## PPP1CC, Serine/threonine-protein phosphatase, Equus caballus

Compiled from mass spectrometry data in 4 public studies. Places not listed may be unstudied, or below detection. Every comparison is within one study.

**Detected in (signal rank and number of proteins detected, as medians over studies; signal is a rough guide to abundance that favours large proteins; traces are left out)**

• sperm [#78 of 190 (2 studies, 58 to 99)]
• superficial digital flexor tendon [#1700 of 4600 (1 study)]
• common digital extensor tendon [#1700 of 3800 (1 study)]
• deep digital flexor tendon [#1900 of 3900 (1 study)]
• left ventricle [#1700 of 2700 (1 study)]